== Proteome of human NGN2-induced neurons after nine days of differentiation from iPSCs (rows 1–319 of 3191) ==

Human iPSCs were turned into excitatory neurons by forced expression of the proneural transcription factor NGN2 and were then cultured without glia on poly-lysine and laminin, with glia-derived growth factors added. This sample was taken nine days into differentiation, when neurons are extending processes but have not yet formed many synapses.

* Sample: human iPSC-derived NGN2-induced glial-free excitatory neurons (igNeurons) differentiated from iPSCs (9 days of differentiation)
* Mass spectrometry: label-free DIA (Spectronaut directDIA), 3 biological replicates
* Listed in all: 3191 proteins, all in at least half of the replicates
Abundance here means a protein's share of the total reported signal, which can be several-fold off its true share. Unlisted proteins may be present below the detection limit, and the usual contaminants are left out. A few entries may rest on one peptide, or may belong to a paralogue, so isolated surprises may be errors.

PRDX1: 29000 ppm; TUBB: 21000 ppm; GAPDH: 19000 ppm; H4C1: 19000 ppm; TUBA4A: 16000 ppm; TUBB2B: 15000 ppm; CRABP1: 12000 ppm; DPYSL3: 12000 ppm; DPYSL2: 11000 ppm; HADH: 11000 ppm; HSPA8: 9900 ppm; ATP5F1A: 7700 ppm; LDHB: 7600 ppm; GSTP1: 7100 ppm; TPI1: 7100 ppm; PCLO: 6700 ppm; FSCN1: 6700 ppm; CRMP1: 6300 ppm; PKM: 5800 ppm; TUBB3: 5700 ppm; HSPD1: 5700 ppm; ENO1: 5400 ppm; UCHL1: 5400 ppm; HNRNPK: 5400 ppm; PFN1: 5200 ppm; CCAR1: 5000 ppm; INA: 4600 ppm; PRDX2: 4500 ppm; YWHAZ: 4300 ppm.
MDH2: 4100 ppm; MIF: 3900 ppm; MAP1B: 3900 ppm; HSP90B1: 3700 ppm; PRPH: 3600 ppm; UBA1: 3500 ppm; RBP1: 3200 ppm; ATP5F1B: 3200 ppm; TAGLN3: 3100 ppm; EEF2: 3100 ppm; RTN4: 3100 ppm; HSP90AA1: 3000 ppm; VDAC2: 2900 ppm; CKB: 2900 ppm; PLD3: 2900 ppm; RAN: 2900 ppm; MDH1: 2900 ppm; ALDOA: 2800 ppm; PSAP: 2800 ppm; NEFL: 2800 ppm; TKT: 2700 ppm; PRDX3: 2600 ppm; ACOT7: 2500 ppm; MAP2: 2500 ppm; ANXA2: 2500 ppm; HNRNPA2B1: 2500 ppm; HNRNPU: 2500 ppm; VDAC1: 2400 ppm; NCAM1: 2400 ppm.
VCP: 2400 ppm; DPYSL5: 2300 ppm; PPIA: 2300 ppm; PAFAH1B3: 2300 ppm; PEBP1: 2200 ppm; SRRT: 2200 ppm; PDIA3: 2100 ppm; VAT1: 2100 ppm; STMN1: 2100 ppm; TUBB4B: 2100 ppm; CCT3: 2100 ppm; YWHAE: 2100 ppm; MAPT: 2100 ppm; DPYSL4: 2000 ppm; CTSD: 2000 ppm; GNB1: 2000 ppm; PCBP1: 2000 ppm; SARS1: 2000 ppm; CCT8: 2000 ppm; SLC25A3: 1900 ppm; RTN1: 1900 ppm; RPS13: 1900 ppm; GDI2: 1900 ppm; HSPA5: 1900 ppm; HNRNPC: 1900 ppm; AHCY: 1900 ppm; IDH1: 1900 ppm; DYNC1H1: 1900 ppm; PHB1: 1900 ppm.
RAB22A: 1700 ppm; RPSA: 1700 ppm; SRSF1: 1700 ppm; ENO2: 1700 ppm; DBN1: 1700 ppm; CLTC: 1600 ppm; RHOT1: 1600 ppm; LDHA: 1600 ppm; HNRNPM: 1600 ppm; HSD17B12: 1600 ppm; DIDO1: 1600 ppm; NEFM: 1600 ppm; STIP1: 1600 ppm; HSP90AB1: 1500 ppm; GDI1: 1500 ppm; PGK1: 1500 ppm; RPS18: 1500 ppm; IGF2BP1: 1500 ppm; PRDX5: 1500 ppm; PFN2: 1400 ppm; RPL27A: 1400 ppm; FKBP1A: 1400 ppm; PARK7: 1400 ppm; GNB3: 1400 ppm; GARS1: 1400 ppm; PGD: 1400 ppm; SSBP1: 1400 ppm; PCBP2: 1400 ppm; HK1: 1400 ppm.
AKR1B1: 1300 ppm; ADH5: 1300 ppm; PPP2R1A: 1300 ppm; BASP1: 1300 ppm; RAB7A: 1300 ppm; CCT6A: 1300 ppm; CALR: 1300 ppm; GPC2: 1300 ppm; EEF1B2: 1300 ppm; DES: 1300 ppm; DCLK1: 1300 ppm; CLIC1: 1300 ppm; WDR1: 1300 ppm; FUBP1: 1300 ppm; TUBA1C: 1300 ppm; PCMT1: 1300 ppm; CPE: 1300 ppm; SRI: 1200 ppm; ERP29: 1200 ppm; SLC3A2: 1200 ppm; MT-CO2: 1200 ppm; EDIL3: 1200 ppm; CCT7: 1200 ppm; DPYS: 1200 ppm; RABL3: 1200 ppm; EEF1G: 1200 ppm; GOT2: 1200 ppm; COTL1: 1200 ppm; DCTN2: 1200 ppm.
YWHAB: 1200 ppm; DDAH2: 1200 ppm; HSPE1: 1200 ppm; KHSRP: 1200 ppm; RPL29: 1200 ppm; RPS2: 1200 ppm; HNRNPD: 1100 ppm; CFL1: 1100 ppm; ATP5PO: 1100 ppm; VDAC3: 1100 ppm; VIM: 1100 ppm; YWHAQ: 1100 ppm; PDIA4: 1100 ppm; RPL4: 1100 ppm; RPL12: 1100 ppm; CNDP2: 1100 ppm; TAGLN2: 1100 ppm; GNAO1: 1100 ppm; ANXA5: 1100 ppm; TUFM: 1100 ppm; SRSF3: 1000 ppm; RPL7: 1000 ppm; AARS1: 1000 ppm; VGF: 1000 ppm; PSMB1: 1000 ppm; RPL18: 1000 ppm; CCT2: 1000 ppm; CYCS: 1000 ppm; CAPZB: 1000 ppm.
DDOST: 1000 ppm; PRKDC: 990 ppm; RPS3A: 990 ppm; TALDO1: 960 ppm; YWHAG: 960 ppm; MARCKSL1: 960 ppm; SCRN1: 960 ppm; ATP1A3: 950 ppm; CXADR: 940 ppm; CS: 940 ppm; ASS1: 930 ppm; TUBB8: 930 ppm; PYGB: 930 ppm; HSPA9: 920 ppm; ATIC: 920 ppm; APEX1: 920 ppm; ELAVL1: 910 ppm; PAFAH1B2: 910 ppm; RPL35: 910 ppm; PHB2: 900 ppm; MSN: 900 ppm; TANC2: 890 ppm; CANX: 890 ppm; KHDRBS1: 880 ppm; NSF: 880 ppm; ATP5PB: 880 ppm; PHGDH: 870 ppm; CAP1: 870 ppm; HNRNPL: 860 ppm.
DLST: 860 ppm; ARPC4: 860 ppm; SYP: 860 ppm; USP5: 860 ppm; RPL14: 860 ppm; RPS10: 850 ppm; RACK1: 850 ppm; XRCC5: 850 ppm; NPEPPS: 840 ppm; TRAP1: 840 ppm; LIG3: 840 ppm; GANAB: 840 ppm; RPN1: 830 ppm; TCP1: 820 ppm; CCT4: 820 ppm; SNCG: 820 ppm; HINT1: 820 ppm; BCAT1: 810 ppm; VAT1L: 800 ppm; GLOD4: 800 ppm; KIF5C: 800 ppm; RIDA: 800 ppm; PPIB: 790 ppm; RPL31: 790 ppm; RPL23: 790 ppm; PSMA4: 780 ppm; GPI: 780 ppm; ACLY: 770 ppm; ALDH7A1: 770 ppm.
RTN3: 770 ppm; PRDX6: 770 ppm; ARPC1A: 770 ppm; ATP1B1: 770 ppm; ILF2: 760 ppm; FABP5: 760 ppm; ESD: 750 ppm; RPS20: 750 ppm; ACTR3: 740 ppm; ELAVL2: 740 ppm; RPL11: 730 ppm; CAND1: 730 ppm; PDIA6: 730 ppm; LMAN2: 730 ppm; RPL13: 720 ppm; RPL5: 720 ppm; PSMC2: 720 ppm; DCX: 710 ppm; CORO1C: 710 ppm; OLA1: 710 ppm; PSMA1: 700 ppm; KLC1: 700 ppm; NAV1: 700 ppm; GAP43: 690 ppm; L1CAM: 690 ppm; MATR3: 690 ppm; NNT: 690 ppm; APMAP: 690 ppm; VCL: 680 ppm.
MARCKS: 680 ppm; NAGK: 680 ppm; NES: 680 ppm; AK1: 670 ppm; SNRPD3: 670 ppm; NPM1: 670 ppm; TXN: 670 ppm; AP2M1: 670 ppm; ATP5F1C: 660 ppm; XRCC6: 660 ppm; PSMB5: 660 ppm; HNRNPH1: 660 ppm; PGAM1: 660 ppm; RPL22: 660 ppm; MAPK1: 650 ppm; PSMD14: 650 ppm; NUTF2: 650 ppm; TBCB: 640 ppm; KPNB1: 640 ppm; CARM1: 630 ppm; PSMA6: 630 ppm; TARDBP: 630 ppm; TUBA8: 620 ppm; TXNDC17: 620 ppm; OGA: 620 ppm; PSMC3: 620 ppm; PTGES3: 620 ppm; RAB25: 610 ppm; ETFB: 610 ppm.
ANXA6: 610 ppm; HSP90AA4P: 610 ppm; CCT5: 610 ppm; EEF1D: 610 ppm; PDHB: 610 ppm; DDX17: 600 ppm; SHMT2: 600 ppm; ATP6V1A: 600 ppm; GNB2: 600 ppm; PAFAH1B1: 600 ppm; TUBB4A: 590 ppm; BLMH: 590 ppm; ADD1: 590 ppm; ATP5MG: 590 ppm; SERPINB9: 590 ppm; RPS14: 580 ppm; HNRNPF: 580 ppm; ARPC2: 580 ppm; LMNB1: 580 ppm; RPS5: 580 ppm; RPS19: 580 ppm; RAC1: 580 ppm; PHYHIPL: 570 ppm; PGRMC1: 570 ppm; SLC25A6: 570 ppm; DDX5: 560 ppm; CTNND1: 560 ppm; RPS15A: 550 ppm; ACO2: 550 ppm.

Neuronal tubulins (including TUBB3 and TUBB2B), the axon-guidance proteins DPYSL2, DPYSL3 and CRMP1, alpha-internexin, UCHL1 and the growth-cone protein fascin sit near the top, consistent with young neurons growing neurites. Peripherin, an intermediate filament more typical of peripheral neurons, is also prominent; NGN2-induced neurons are known to express some sensory-neuron-like markers. Retinoid-binding proteins CRABP1 and RBP1 are unusually abundant at this stage. The three replicates are separate differentiations of a single iPSC line from one donor, not separate individuals.